== minC, Probable septum site-determining protein MinC in Proteus mirabilis ==

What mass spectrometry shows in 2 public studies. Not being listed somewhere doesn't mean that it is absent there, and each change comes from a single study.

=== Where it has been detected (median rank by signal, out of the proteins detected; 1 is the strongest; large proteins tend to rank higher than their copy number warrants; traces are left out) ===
  biofilm (Proteus mirabilis with Escherichia coli with Enterococcus faecalis) [#1200 of 5700 (1 study)]
  biofilm (Proteus mirabilis with Escherichia coli) [#1200 of 5300 (1 study)]
  biofilm (Proteus mirabilis with Enterococcus faecalis) [#1200 of 5000 (1 study)]
  cultured cells [#780 of 1700 (1 study)]